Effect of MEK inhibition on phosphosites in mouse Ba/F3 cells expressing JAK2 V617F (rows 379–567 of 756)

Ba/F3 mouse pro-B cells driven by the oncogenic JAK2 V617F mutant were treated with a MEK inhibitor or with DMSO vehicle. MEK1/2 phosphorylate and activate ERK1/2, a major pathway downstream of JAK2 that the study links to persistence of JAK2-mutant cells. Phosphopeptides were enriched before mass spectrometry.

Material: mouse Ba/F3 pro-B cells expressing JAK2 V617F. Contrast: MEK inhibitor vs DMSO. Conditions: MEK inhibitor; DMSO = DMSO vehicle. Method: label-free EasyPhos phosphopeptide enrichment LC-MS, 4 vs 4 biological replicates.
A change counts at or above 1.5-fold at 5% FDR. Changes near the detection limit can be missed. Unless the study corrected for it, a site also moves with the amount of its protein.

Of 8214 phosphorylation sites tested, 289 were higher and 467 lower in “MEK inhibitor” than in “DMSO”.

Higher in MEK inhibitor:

| Gene | Residue | Accession | Protein | Fold | Replicates agreeing |
| --- | --- | --- | --- | --- | --- |
| Ralgapa1 | S772 | Q6GYP7 | Ral GTPase-activating protein subunit alpha-1 | 2x | 4/4 |
| Slc31a2 | S77 | Q9CPU9 | Protein SLC31A2 | 2x | 4/4 |
| Slc31a2 | T75 | Q9CPU9 | Protein SLC31A2 | 2x | 4/4 |
| Champ1 | S603 | Q8K327 | Chromosome alignment-maintaining phosphoprotein 1 | 2x | 4/4 |
| Gpatch1 | S6 and/or S8 | Q9DBM1 | G patch domain-containing protein 1 | 1.9x | 3/3 |
| Selplg | T391 and/or S394 | Q62170 | P-selectin glycoprotein ligand 1 | 1.9x | 3/3 |
| Zc3h18 | S71 | Q0P678 | Zinc finger CCCH domain-containing protein 18 | 1.9x | 4/4 |
| Srrm1 | S664 | Q52KI8 | Serine/arginine repetitive matrix protein 1 | 1.9x | 4/4 |
| Mettl22 | S120 | Q8R1C6 | Methyltransferase-like protein 22 | 1.9x | 4/4 |
| Rbm39 | S334 | Q8VH51 | RNA-binding protein 39 | 1.9x | 3/3 |
| Mindy1 | S440 | Q76LS9 | Ubiquitin carboxyl-terminal hydrolase MINDY-1 | 1.9x | 4/4 |
| Pcm1 | S777 | Q9R0L6 | Pericentriolar material 1 protein | 1.9x | 4/4 |
| Rbm39 | S337 | Q8VH51 | RNA-binding protein 39 | 1.8x | 4/4 |
| Ibtk | S1005 | Q6ZPR6 | Inhibitor of Bruton tyrosine kinase | 1.8x | 4/4 |
| Anapc1 | S333 | P53995 | Anaphase-promoting complex subunit 1 | 1.8x | 4/4 |
| Aff1 | S755 and/or S760 | O88573 | AF4/FMR2 family member 1 | 1.8x | 4/4 |
| Dhx57 | S128 | Q6P5D3 | Putative ATP-dependent RNA helicase DHX57 | 1.8x | 3/3 |
| Vamp8 | S18 | O70404 | Vesicle-associated membrane protein 8 | 1.8x | 3/3 |
| Ssh3 | S9 | Q8K330 | Protein phosphatase Slingshot homolog 3 | 1.8x | 4/4 |
| Psen1 | S367 | P49769 | Presenilin-1 | 1.8x | 4/4 |
| Tra2a | S98 | Q6PFR5 | Transformer-2 protein homolog alpha | 1.8x | 4/4 |
| Znf609 | S361 | Q8BZ47 | Zinc finger protein 609 | 1.8x | 4/4 |
| Cic | S1343 | Q924A2 | Protein capicua homolog | 1.8x | 4/4 |
| Zc3h13 | S703 | E9Q784 | Zinc finger CCCH domain-containing protein 13 | 1.8x | 4/4 |
| Znf609 | S358 | Q8BZ47 | Zinc finger protein 609 | 1.8x | 4/4 |
| Daxx | S736 and/or S738 | O35613 | Death domain-associated protein 6 | 1.8x | 3/3 |
| Nsrp1 | S33 | Q5NCR9 | Nuclear speckle splicing regulatory protein 1 | 1.8x | 4/4 |
| Nsrp1 | S31 | Q5NCR9 | Nuclear speckle splicing regulatory protein 1 | 1.8x | 4/4 |
| Sde2 | S281 | Q8K1J5 | Splicing regulator SDE2 | 1.7x | 4/4 |
| Ankhd1 | S1612 | E9PUR0 | Ankyrin repeat and KH domain containing 1 | 1.7x | 4/4 |
| Ncor2 | S2469 and/or S2471 | Q9WU42 | Nuclear receptor corepressor 2 | 1.7x | 4/4 |
| Fam117b | S176 | Q3U3E2 | Protein FAM117B | 1.7x | 3/3 |
| Pak2 | S2 | Q8CIN4 | Serine/threonine-protein kinase PAK 2 | 1.7x | 4/4 |
| Hbp1 | S432 | Q8R316 | HMG box-containing protein 1 | 1.7x | 4/4 |
| Ripor2 | S508 | Q80U16 | Rho family-interacting cell polarization regulator 2 | 1.7x | 3/3 |
| H2-D1 | S356 | P14426 | H-2 class I histocompatibility antigen, D-K alpha chain | 1.7x | 4/4 |
| Mfap1 | S80 | Q9CQU1 | Microfibrillar-associated protein 1 | 1.7x | 4/4 |
| Rsrc2 | S159 | A2RTL5 | Arginine/serine-rich coiled-coil protein 2 | 1.7x | 4/4 |
| Slc16a6 | S319 | B1AT66 | Monocarboxylate transporter 7 | 1.7x | 4/4 |
| Tmub1 | S71 | Q9JMG3 | Transmembrane and ubiquitin-like domain-containing protein 1 | 1.7x | 4/4 |
| Hnrnpc | S241 | Q9Z204 | Heterogeneous nuclear ribonucleoproteins C1/C2 | 1.7x | 4/4 |
| Top2a | T1350 | Q01320 | DNA topoisomerase 2-alpha | 1.7x | 4/4 |
| Sf3b2 | S290 | Q3UJB0 | Splicing factor 3B subunit 2 | 1.7x | 4/4 |
| Myef2 | S16 | Q8C854 | Myelin expression factor 2 | 1.7x | 4/4 |
| Ahctf1 | S1218 | Q8CJF7 | Protein ELYS | 1.7x | 4/4 |
| Cdk11b | S270 | P24788 | Cyclin-dependent kinase 11B | 1.7x | 4/4 |
| Supt7l | S106 | Q9CZV5 | STAGA complex 65 subunit gamma | 1.7x | 4/4 |
| Rps6ka5 | S862 | Q8C050 | Ribosomal protein S6 kinase alpha-5 | 1.7x | 4/4 |
| Rnf113a1 | S84 and/or S85 | Q8R3P8 | Ring finger protein 113A1 | 1.6x | 4/4 |
| Rsrc2 | S157 | A2RTL5 | Arginine/serine-rich coiled-coil protein 2 | 1.6x | 4/4 |
| Srrm1 | S725 | Q52KI8 | Serine/arginine repetitive matrix protein 1 | 1.6x | 4/4 |
| Ehbp1l1 | S170 and/or S173 | Q99MS7 | EH domain-binding protein 1-like protein 1 | 1.6x | 4/4 |
| Ccdc12 | S165 | Q8R344 | Coiled-coil domain-containing protein 12 | 1.6x | 4/4 |
| Slirp | S105 | Q9D8T7 | SRA stem-loop-interacting RNA-binding protein, mitochondrial | 1.6x | 4/4 |
| Ogfr | S310 | Q99PG2 | Opioid growth factor receptor | 1.6x | 4/4 |
| Uhrf2 | S668 | Q7TMI3 | E3 ubiquitin-protein ligase UHRF2 | 1.6x | 4/4 |
| Huwe1 | S2918 | Q7TMY8 | E3 ubiquitin-protein ligase HUWE1 | 1.6x | 4/4 |
| Ddx27 | S133 | Q921N6 | Probable ATP-dependent RNA helicase DDX27 | 1.6x | 4/4 |
| Clint1 | S307 | Q99KN9 | Clathrin interactor 1 | 1.6x | 4/4 |

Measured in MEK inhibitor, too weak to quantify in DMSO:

| Gene name | Residue | Accession | Description | Replicates detected |
| --- | --- | --- | --- | --- |
| Trpm7 | S1300 | Q923J1 | Transient receptor potential cation channel subfamily M member 7 | 4/4 |
| Dennd4c | S1096 | A6H8H2 | DENN domain-containing protein 4C | 4/4 |
| Ankle2 | S535 | Q6P1H6 | Ankyrin repeat and LEM domain-containing protein 2 | 4/4 |
| Rif1 | S1563 | Q6PR54 | Telomere-associated protein RIF1 | 4/4 |
| Zfp217 | S621 | Q3U0X6 | Zinc finger protein 217 | 4/4 |
| Kif20a | S527 | P97329 | Kinesin-like protein KIF20A | 4/4 |
| Rif1 | S2208 | Q6PR54 | Telomere-associated protein RIF1 | 4/4 |
| Igbp1 | S4 | Q61249 | Immunoglobulin-binding protein 1 | 4/4 |
| Cdc42ep4 | S116 | Q9JM96 | Cdc42 effector protein 4 | 4/4 |
| Itpkb | S181 | B2RXC2 | Kinase | 4/4 |
| Krit1 | S274 and/or S277 | Q6S5J6 | Krev interaction trapped protein 1 | 4/4 |
| Atr | S438 | Q9JKK8 | Serine/threonine-protein kinase ATR | 4/4 |
| Ccnb2 | S397 | P30276 | G2/mitotic-specific cyclin-B2 | 4/4 |

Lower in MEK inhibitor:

| Gene name | Residue | Protein id | Name | Fold | Replicates agreeing |
| --- | --- | --- | --- | --- | --- |
| Gtse1 | S726 | Q8R080 | G2 and S phase-expressed protein 1 | 3x | 4/4 |
| Srrm2 | S814 | Q8BTI8 | Serine/arginine repetitive matrix protein 2 | 3x | 3/3 |
| Cep55 | S426 | Q8BT07 | Centrosomal protein of 55 kDa | 3x | 4/4 |
| Brca1 | S240 | P48754 | Breast cancer type 1 susceptibility protein homolog | 3x | 2/2 |
| Pnn | S66 | O35691 | Pinin | 3x | 4/4 |
| Nufip1 | S390 | Q9QXX8 | FMR1-interacting protein NUFIP1 | 2.9x | 4/4 |
| Slco3a1 | T674 | Q8R3L5 | Solute carrier organic anion transporter family member 3A1 | 2.9x | 2/2 |
| Pip4k2b | S326 | Q80XI4 | Phosphatidylinositol 5-phosphate 4-kinase type-2 beta | 2.9x | 2/2 |
| Ivns1abp | T330 | Q920Q8 | Influenza virus NS1A-binding protein homolog | 2.9x | 3/3 |
| Mdc1 | S593 | Q5PSV9 | Mediator of DNA damage checkpoint protein 1 | 2.9x | 4/4 |
| Ints6 | S800 | Q6PCM2 | Integrator complex subunit 6 | 2.9x | 4/4 |
| Ndrg1 | S336 | Q62433 | Protein NDRG1 | 2.9x | 4/4 |
| Nfkb1 | S944 | P25799 | Nuclear factor NF-kappa-B p105 subunit | 2.9x | 2/2 |
| Srrm1 | S530 | Q52KI8 | Serine/arginine repetitive matrix protein 1 | 2.9x | 4/4 |
| Snx2 | S94 | Q9CWK8 | Sorting nexin-2 | 2.9x | 4/4 |
| H1-4 | T18 | P43274 | Histone H1.4 | 2.9x | 3/3 |
| Med1 | S784 | Q925J9 | Mediator of RNA polymerase II transcription subunit 1 | 2.8x | 4/4 |
| Nsfl1c | S176 | Q9CZ44 | NSFL1 cofactor p47 | 2.8x | 4/4 |
| Tmpo | S79 | Q61033 | Lamina-associated polypeptide 2, isoforms alpha/zeta | 2.8x | 2/2 |
| Cic | S1080 | Q924A2 | Protein capicua homolog | 2.8x | 4/4 |
| Cast | S303 | P51125 | Calpastatin | 2.8x | 4/4 |
| Adam17 | T735 | Q9Z0F8 | Disintegrin and metalloproteinase domain-containing protein 17 | 2.8x | 2/2 |
| Uri1 | S439 | Q3TLD5 | Unconventional prefoldin RPB5 interactor | 2.8x | 2/2 |
| Tbc1d5 | S582 | Q80XQ2 | TBC1 domain family member 5 | 2.8x | 4/4 |
| Fam193a | S683 | Q8CGI1 | Protein FAM193A | 2.8x | 4/4 |
| Mtdh | S297 | Q80WJ7 | Protein LYRIC | 2.8x | 4/4 |
| Sash3 | S142 | Q8K352 | SAM and SH3 domain-containing protein 3 | 2.8x | 4/4 |
| Sh3rf1 | S745 | Q69ZI1 | E3 ubiquitin-protein ligase SH3RF1 | 2.8x | 2/2 |
| Ppp6r1 | S529 and/or S530 | Q7TSI3 | Serine/threonine-protein phosphatase 6 regulatory subunit 1 | 2.7x | 4/4 |
| Setd6 | S14 | Q9CWY3 | N-lysine methyltransferase SETD6 | 2.7x | 2/2 |
| Ccdc86 | S194 | Q9JJ89 | Coiled-coil domain-containing protein 86 | 2.7x | 4/4 |
| Crtc3 | S391 | Q91X84 | CREB-regulated transcription coactivator 3 | 2.7x | 4/4 |
| Crtc3 | S396 | Q91X84 | CREB-regulated transcription coactivator 3 | 2.7x | 4/4 |
| Numa1 | S167 | E9Q7G0 | Nuclear mitotic apparatus protein 1 | 2.7x | 4/4 |
| Mindy1 | S382 | Q76LS9 | Ubiquitin carboxyl-terminal hydrolase MINDY-1 | 2.7x | 4/4 |
| Dync1li1 | S516 | Q8R1Q8 | Cytoplasmic dynein 1 light intermediate chain 1 | 2.7x | 4/4 |
| Nup133 | S479 | Q8R0G9 | Nuclear pore complex protein Nup133 | 2.7x | 4/4 |
| Ampd2 | S113 | Q9DBT5 | AMP deaminase 2 | 2.7x | 4/4 |
| Ppp6r1 | S739 | Q7TSI3 | Serine/threonine-protein phosphatase 6 regulatory subunit 1 | 2.7x | 4/4 |
| Lmtk2 | S611 and/or S615 | Q3TYD6 | Serine/threonine-protein kinase LMTK2 | 2.6x | 3/3 |
| Rgs14 | S218 | P97492 | Regulator of G-protein signaling 14 | 2.6x | 4/4 |
| Atxn2l | S496 | Q7TQH0 | Ataxin-2-like protein | 2.6x | 3/3 |
| Ubash3b | S366 | Q8BGG7 | Ubiquitin-associated and SH3 domain-containing protein B | 2.6x | 4/4 |
| Garre1 | S935 | Q8C5X1 | Granule associated Rac and RHOG effector 1 | 2.6x | 3/3 |
| Cdk12 | S384 | Q14AX6 | Cyclin-dependent kinase 12 | 2.6x | 4/4 |
| Myo9b | S1175 | Q9QY06 | Unconventional myosin-IXb | 2.5x | 4/4 |
| Snip1 | S18 | Q8BIZ6 | Smad nuclear-interacting protein 1 | 2.5x | 4/4 |
| Trrap | S775 | Q80YV3 | Transformation/transcription domain-associated protein | 2.5x | 4/4 |
| Rrm2 | S20 | P11157 | Ribonucleoside-diphosphate reductase subunit M2 | 2.5x | 4/4 |
| Eif4b | S459 | Q8BGD9 | Eukaryotic translation initiation factor 4B | 2.5x | 4/4 |
| Clk1 | S139 | P22518 | Dual specificity protein kinase CLK1 | 2.5x | 2/2 |
| Rps6kb1 | S441 and/or T444 | Q8BSK8 | Ribosomal protein S6 kinase beta-1 | 2.5x | 4/4 |
| Med1 | S772 | Q925J9 | Mediator of RNA polymerase II transcription subunit 1 | 2.4x | 4/4 |
| Map4k1 | S405 | P70218 | Mitogen-activated protein kinase kinase kinase kinase 1 | 2.4x | 2/2 |
| Dennd4c | S1637 | A6H8H2 | DENN domain-containing protein 4C | 2.4x | 4/4 |
| Sub1 | S11 | P11031 | Activated RNA polymerase II transcriptional coactivator p15 | 2.4x | 4/4 |
| Sh3bp1 | S535 | P55194 | SH3 domain-binding protein 1 | 2.4x | 4/4 |
| Hcfc1 | S1516 | Q61191 | Host cell factor 1 | 2.4x | 4/4 |
| Asap1 | S858 | Q9QWY8 | Arf-GAP with SH3 domain, ANK repeat and PH domain-containing protein 1 | 2.4x | 4/4 |
| Gigyf2 | S30 | Q6Y7W8 | GRB10-interacting GYF protein 2 | 2.4x | 4/4 |

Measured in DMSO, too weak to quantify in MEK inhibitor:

| Symbol | Residue | Protein id | Protein name | Replicates detected |
| --- | --- | --- | --- | --- |
| Rps6ka3 | S375 | P18654 | Ribosomal protein S6 kinase alpha-3 | 4/4 |
| Etv3 | S139 | Q8R4Z4 | ETS translocation variant 3 | 4/4 |
| Ripk1 | S415 | Q60855 | Receptor-interacting serine/threonine-protein kinase 1 | 4/4 |
| Tmem51 | Y157 | Q99LG1 | Transmembrane protein 51 | 4/4 |
| Mga | S604 | A2AWL7 | MAX gene-associated protein | 4/4 |
| Prag1 | S131 | Q571I4 | Inactive tyrosine-protein kinase PRAG1 | 4/4 |
| Tmem51 | S156 | Q99LG1 | Transmembrane protein 51 | 4/4 |
| Crtc2 | S612 | Q3U182 | CREB-regulated transcription coactivator 2 | 4/4 |
| Utp14b | S554 | Q6EJB6 | U3 small nucleolar RNA-associated protein 14 homolog B | 4/4 |
| Top2b | S1439 | Q64511 | DNA topoisomerase 2-beta | 4/4 |
| Prrc2b | S555 | Q7TPM1 | Protein PRRC2B | 4/4 |
| Lyplal1 | S238 | Q3UFF7 | Lysophospholipase-like protein 1 | 4/4 |
| Rb1 | Y599 | P13405 | Retinoblastoma-associated protein | 4/4 |
| Htatsf1 | S408 | Q8BGC0 | 17S U2 SnRNP complex component HTATSF1 | 4/4 |
| Inpp5j | S292 | P59644 | Phosphatidylinositol 4,5-bisphosphate 5-phosphatase A | 4/4 |
| Exosc2 | S124 | Q8VBV3 | Exosome complex component RRP4 | 4/4 |
| Pkp4 | S272 | Q68FH0 | Plakophilin-4 | 4/4 |
| Strada | S49 and/or S52 | Q3UUJ4 | STE20-related kinase adapter protein alpha | 4/4 |
| Sema4c | S718 | Q64151 | Semaphorin-4C | 4/4 |
| Lats1 | S612 | Q8BYR2 | Serine/threonine-protein kinase LATS1 | 4/4 |
| L3mbtl2 | S67 | P59178 | Lethal(3)malignant brain tumor-like protein 2 | 4/4 |
| Szrd1 | S39 | Q6NXN1 | SUZ RNA-binding domain-containing | 4/4 |
| Ccdc86 | S191 | Q9JJ89 | Coiled-coil domain-containing protein 86 | 4/4 |
| Gab2 | S532 | Q9Z1S8 | GRB2-associated-binding protein 2 | 4/4 |
| Dennd5a | T1079 | Q6PAL8 | DENN domain-containing protein 5A | 4/4 |
| Ncor2 | S2161 | Q9WU42 | Nuclear receptor corepressor 2 | 4/4 |
| Trak2 | S783 | Q6P9N8 | Trafficking protein, kinesin binding 2 | 4/4 |
| Otud7b | S53 | B2RUR8 | OTU domain-containing protein 7B | 4/4 |
| Ap3b1 | S610 | Q9Z1T1 | AP-3 complex subunit beta-1 | 4/4 |
| Ahctf1 | S2198 and/or S2202 | Q8CJF7 | Protein ELYS | 4/4 |
| Lrrc40 | S37 | Q9CRC8 | Leucine-rich repeat-containing protein 40 | 4/4 |
| Kansl1 | T934 | Q80TG1 | KAT8 regulatory NSL complex subunit 1 | 4/4 |
| Gigyf2 | S23 | Q6Y7W8 | GRB10-interacting GYF protein 2 | 4/4 |
| Dhx9 | S323 | O70133 | ATP-dependent RNA helicase A | 4/4 |
| Rnf214 | S506 | Q8BFU3 | RING finger protein 214 | 4/4 |
| Mdm2 | S185 | P23804 | E3 ubiquitin-protein ligase Mdm2 | 4/4 |
| Sap130 | S439 | Q8BIH0 | Histone deacetylase complex subunit SAP130 | 4/4 |
| Ahctf1 | S1087 | Q8CJF7 | Protein ELYS | 4/4 |
| Ahctf1 | T1105 | Q8CJF7 | Protein ELYS | 4/4 |
| Epsti1 | S39 | Q8VDI1 | Epithelial-stromal interaction protein 1 | 4/4 |
| Atad5 | S804 | Q4QY64 | ATPase family AAA domain-containing protein 5 | 4/4 |
| Eif4ebp2 | S65 | P70445 | Eukaryotic translation initiation factor 4E-binding protein 2 | 4/4 |
| Nol7 | S122 | Q9D7Z3 | U3 small nucleolar RNA-associated protein NOL7 | 4/4 |
| Ofd1 | S619 and/or S620 and/or S623 | Q80Z25 | Centriole and centriolar satellite protein OFD1 | 4/4 |
| Larp1 | T762 and/or T765 | Q6ZQ58 | La-related protein 1 | 4/4 |
| Pex14 | S232 | Q9R0A0 | Peroxisomal membrane protein PEX14 | 4/4 |
| Rpl26 | S23 | P61255 | Large ribosomal subunit protein uL24 | 4/4 |
| Phka2 | S735 | Q8BWJ3 | Phosphorylase b kinase regulatory subunit alpha, liver isoform | 4/4 |
| Dsn1 | S107 | Q9CYC5 | Kinetochore-associated protein DSN1 homolog | 4/4 |
| Per1 | S978 and/or S979 | O35973 | Period circadian protein homolog 1 | 4/4 |
| Slc5a6 | S585 | Q5U4D8 | Sodium-dependent multivitamin transporter | 4/4 |
| Mthfd1l | S303 | Q3V3R1 | Monofunctional C1-tetrahydrofolate synthase, mitochondrial | 4/4 |
| Zdhhc20 | S330 | Q5Y5T1 | Palmitoyltransferase ZDHHC20 | 4/4 |
| Ess2 | T453 | O70279 | Splicing factor ESS-2 homolog | 4/4 |
| Snx2 | S117 | Q9CWK8 | Sorting nexin-2 | 4/4 |
| Slc35c2 | S332 | Q8VCX2 | Solute carrier family 35 member C2 | 4/4 |
| Septin1 | T316 | P42209 | Septin-1 | 4/4 |